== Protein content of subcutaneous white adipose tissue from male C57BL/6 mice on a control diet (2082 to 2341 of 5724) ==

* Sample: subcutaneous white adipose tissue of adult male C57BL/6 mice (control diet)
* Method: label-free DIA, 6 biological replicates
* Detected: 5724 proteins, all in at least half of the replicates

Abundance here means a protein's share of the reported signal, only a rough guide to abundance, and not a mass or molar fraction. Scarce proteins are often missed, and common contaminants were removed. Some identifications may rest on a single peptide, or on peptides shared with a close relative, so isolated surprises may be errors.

gene	share (ppm)	found in
Vps4a	44	6/6
Hgfac	44	6/6
Ykt6	44	6/6
Gnpat	44	6/6
Ppa2	44	6/6
Ero1a	44	6/6
Cd34	44	6/6
Mtco1	44	6/6
Serpina3g	44	6/6
Pttg1ip	44	6/6
Wnk1	44	6/6
Fbxo6	43	6/6
Pef1	43	6/6
Rgcc	43	6/6
Smc3	43	6/6
Mal2	43	5/6
Cdh13	43	6/6
Gsk3b	43	6/6
C1s2	43	6/6
Shmt2	43	6/6
Iigp1	43	6/6
Hexa	43	6/6
Mien1	43	6/6
Cd248	43	6/6
Vma21	43	5/6
Gmpr2	43	6/6
Akr1e2	43	6/6
Jund	43	6/6
Emc3	43	6/6
Ormdl3	43	6/6
Pigs	43	6/6
Arl8a	43	6/6
Tmx1	43	6/6
Eif4e3	43	6/6
Plp2	43	6/6
Acsf3	43	6/6
Sec61g	43	6/6
H2-Aa	43	6/6
Mpi	43	6/6
Aldh16a1	43	6/6
Bles03	43	6/6
Ccdc90b	43	5/6
Cert1	43	6/6
Rheb	43	6/6
Arpp19	43	6/6
Gcsh	43	6/6
Pdlim7	43	6/6
Arpc1a	43	6/6
Stx17	43	6/6
Stxbp3	43	6/6
Adprs	43	6/6
Gmps	43	6/6
Mocs2	43	6/6
Ublcp1	43	6/6
Aamdc	43	6/6
Pgm5	43	6/6
Cad	43	6/6
Itga5	43	6/6
Agk	42	6/6
Acox3	42	6/6
Nae1	42	6/6
Sgpl1	42	6/6
Vps25	42	6/6
Amdhd2	42	6/6
Dguok	42	6/6
Ilf3	42	6/6
Arl1	42	6/6
Col5a1	42	6/6
Pde2a	42	6/6
Serpina10	42	6/6
Elmod2	42	6/6
Snx4	42	6/6
Apoc4	42	6/6
Pitrm1	42	6/6
C5ar1	42	6/6
Ppp6c	42	6/6
Mob1a	42	6/6
Btf3l4	42	6/6
Cog1	42	6/6
Sap18	42	6/6
Gpaa1	42	6/6
Pld3	42	6/6
Ube2z	42	6/6
Slc29a1	42	6/6
Rragc	42	6/6
Mob2	42	6/6
Tomm70	41	6/6
Glg1	41	6/6
Dync1li1	41	6/6
Fntb	41	6/6
Man2c1	41	6/6
Necap1	41	6/6
Tubb3	41	6/6
Rbck1	41	6/6
Acsl3	41	6/6
Poldip2	41	6/6
Pdap1	41	6/6
Naprt	41	6/6
Pten	41	6/6
Hnrnpa1	41	6/6
Cars1	41	6/6
Trappc2	41	6/6
Saa4	41	6/6
Afg3l2	41	6/6
Ap3d1	41	6/6
RtcA	41	6/6
Pla2g15	41	6/6
Emc4	41	6/6
Eepd1	41	6/6
Bpnt2	41	6/6
Nubp2	41	6/6
Mvb12a	40	5/6
Sec23ip	40	6/6
Prcp	40	6/6
Vps36	40	6/6
Tra2a	40	6/6
Plcb3	40	6/6
Naa15	40	6/6
Atxn7l3b	40	6/6
Acot8	40	6/6
Mogs	40	6/6
Msrb3	40	6/6
Ruvbl1	40	6/6
Ddhd2	40	6/6
Gng5	40	6/6
Vamp2	40	6/6
Cnpy4	40	6/6
Hsd17b11	40	6/6
Bub3	40	6/6
Timm44	40	6/6
Nmi	40	6/6
Lyn	40	6/6
Tacc1	40	6/6
As3mt	40	6/6
Stmn1	40	6/6
Ppp1r7	40	6/6
FAM120A	40	6/6
Emc8	40	6/6
Hspa13	40	6/6
Cmklr1	40	6/6
Pikfyve	40	6/6
Nudc	40	6/6
Efhd2	39	6/6
Snx27	39	6/6
Slc44a2	39	6/6
Dcaf8	39	6/6
Yars1	39	6/6
Kank2	39	6/6
Nudt16	39	6/6
Ado	39	6/6
Tns2	39	6/6
Chuk	39	6/6
Mlkl	39	6/6
Hmbs	39	6/6
Pex14	39	6/6
Arhgap17	39	6/6
Timm22	39	6/6
Ppm1f	39	6/6
Enoph1	39	6/6
Akap12	39	6/6
Cd1d1	39	6/6
Hfe	39	6/6
Gltp	39	6/6
Atp1b1	39	6/6
Ablim1	39	6/6
Dhx15	39	6/6
Ethe1	39	6/6
Osbpl11	39	6/6
Uchl5	39	6/6
Rps17	39	6/6
Csnk2b	39	6/6
Gaa	39	6/6
Faf2	39	6/6
Agpat1	39	6/6
Rab3gap1	39	6/6
Tgfb1i1	39	6/6
Efl1	39	6/6
Aox1	39	6/6
Ear1	39	6/6
Ubxn4	38	6/6
Vti1b	38	6/6
Fbln5	38	6/6
Sephs2	38	6/6
Uck1	38	6/6
Tsg101	38	6/6
Scfd1	38	6/6
Alg5	38	6/6
Napepld	38	6/6
Gba1	38	6/6
Lman2l	38	6/6
Polr2f	38	6/6
Kif1c	38	6/6
Fcgr1	38	6/6
Ube2h	38	6/6
Eif4g1	38	6/6
Tmlhe	38	6/6
Ugt1a7	38	6/6
Pcbd1	38	6/6
Arhgef1	38	6/6
Ifi30	38	6/6
Ppp3cb	38	6/6
P01843	38	6/6
Pofut1	38	6/6
Abcf1	38	6/6
Ccs	38	6/6
Mettl26	38	6/6
Rab11fip5	38	6/6
Rufy1	38	6/6
Rab13	38	6/6
Cnpy3	38	6/6
Hmox1	38	6/6
Dhrs7b	38	6/6
Cd9	38	6/6
P4ha1	38	6/6
Fmo2	37	6/6
Tkfc	37	6/6
Mtch1	37	6/6
Wdr77	37	6/6
Gorasp2	37	6/6
Sec61a2	37	6/6
Fcho2	37	6/6
Gclm	37	6/6
Eef2k	37	6/6
Tmem11	37	6/6
Tsn	37	6/6
Snx17	37	6/6
Slc44a1	37	6/6
Prmt1	37	6/6
Scarb1	37	6/6
Ppme1	37	6/6
Nt5c2	37	6/6
Dok3	37	3/6
Prpsap2	37	6/6
Glmp	37	6/6
Mvk	37	6/6
Casp3	37	6/6
Nploc4	37	6/6
Parp9	37	6/6
Setd7	37	6/6
Srp68	37	6/6
Ppp2r5e	36	6/6
Akr1c18	36	6/6
Cdkn2c	36	6/6
Plaat3	36	6/6
Mon1b	36	6/6
Isca2	36	6/6
Pitpnm2	36	6/6
Nif3l1	36	6/6
Nek9	36	6/6
Aldob	36	5/6
Map3k20	36	6/6
Pgam2	36	6/6
Strap	36	6/6
Ganc	36	6/6
Mrpl12	36	6/6
Tgtp2/Tgtp1	36	6/6
Chmp5	36	6/6
Ahcyl1	36	6/6
Bscl2	36	6/6
Serhl	36	6/6